**Escherichia coli stpA DNA-binding protein StpA [P0ACG1]**

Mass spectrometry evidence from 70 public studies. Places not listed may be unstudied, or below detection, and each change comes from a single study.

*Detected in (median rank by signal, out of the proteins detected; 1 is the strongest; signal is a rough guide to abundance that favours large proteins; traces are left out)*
- cultured cells (Escherichia coli with Escherichia virus T7): rank 350 of 2700 (1 study)
- cultured cells (Escherichia coli with Eggerthella lenta): rank 300 of 1300 (1 study)
- cultured cells: rank 400 of 1700 (61 studies, middle half 240 to 600)
- cultured cells (Escherichia coli with Escherichia phage hildybeyeler): rank 780 of 2400 (1 study)
- cultured cells (Escherichia coli with Piromyces finnis): rank 950 of 1600 (1 study)

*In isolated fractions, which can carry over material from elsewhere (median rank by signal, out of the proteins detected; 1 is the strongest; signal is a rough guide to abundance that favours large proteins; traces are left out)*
- cultured cells, soluble fraction: rank 100 of 2100 (1 study)
- cultured cells, cell surface: rank 120 of 700 (1 study)
- cultured cells, protein aggregates: rank 290 of 2400 (1 study)
- cultured cells, ribosomes: rank 160 of 660 (1 study)
- cultured cells, soluble high molecular weight fraction: rank 270 of 1800 (1 study)
- cultured cells, insoluble fraction: rank 350 of 2000 (2 studies, 240 to 460)

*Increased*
- Escherichia coli K-12 cells growing in LB; 90 min outgrowth vs stationary phase (0 min): 5.6-fold (n=2)
- Escherichia coli K-12 MG1655 cultures; 5x rnpA49 amplification vs rnpA49 parent, both at 40 C: 1.6-fold (n=2)
- human SNU-C5 colorectal cancer cells; EPEC-0 infection (2 h) vs uninfected: 18-fold (n=2)
- human SNU-C5 colorectal cancer cells; EPEC-1 infection (2 h) vs uninfected: 85-fold (n=2)
- human SNU-C5 colorectal cancer cells; EPEC-2 infection (2 h) vs uninfected: 73-fold (n=2)
- human SNU-C5 colorectal cancer cells; EPEC-1 TirAA infection (2 h) vs uninfected: 110-fold (n=2)

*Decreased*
- Escherichia coli K-12 MG1655 cells; L31 deletion vs wild type: 1.9-fold (n=3)
- Escherichia coli K-12 cells; norvaline added vs no addition, editing-deficient IleRS with clpB deletion: 2.6-fold (n=4)
- Escherichia coli K-12 cells; norvaline added vs no addition, editing-deficient IleRS: 2-fold (n=4)
- extraintestinal pathogenic Escherichia coli strain UTI89 grown in LB to mid-log phase; miaA deletion vs wild type: 2.1-fold (n=3)
- Escherichia coli ATCC 25922 grown to early stationary phase in Mueller-Hinton broth; nitroxoline-resistant mutant M1 vs wild type: 2.3-fold (n=4)
- Escherichia coli ATCC 25922 grown to early stationary phase in Mueller-Hinton broth; nitroxoline-resistant mutant M7 vs wild type: 2-fold (n=4)
- Escherichia coli BW25113 cells grown in M9 minimal medium; argR deletion vs wild type, both in glucose: 3.6-fold (n=3)
- Escherichia coli BW25113 cells grown in M9 minimal medium; argR deletion vs wild type, both in glucose plus L-arginine: 4.3-fold (n=3)
- Escherichia coli BW25113 cells grown in M9 minimal medium; argR deletion vs wild type, both in glucose plus casamino acids: 2.8-fold (n=3)
- soluble fraction of E. coli delta metC cells grown in minimal medium to stationary phase; Resc4 expression vs natural metC expression: 3.6-fold (n=3)

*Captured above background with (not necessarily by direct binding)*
- anti-FLAG pull-downs from Escherichia coli K12 lysate with TEV elution; RpoB-SPA pull-down vs untagged K12 mock pull-down: 100-fold (n=3, technical repeats)
- photoaffinity probe streptavidin pull-downs from Escherichia coli K-12 lysate; phosphohistidine analog probe pull-down vs methyl control probe pull-down: 3.3-fold (n=3)

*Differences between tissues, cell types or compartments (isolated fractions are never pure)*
- Escherichia coli K-12 MG1655 cells grown in LB to early stationary phase; Tris/Triton X-100-soluble fraction vs Tris-soluble fraction: quantified only in Tris-soluble (n=3)
- Escherichia coli cultured cells; outer membrane vesicles vs parent whole bacteria: 1.8-fold lower (n=3)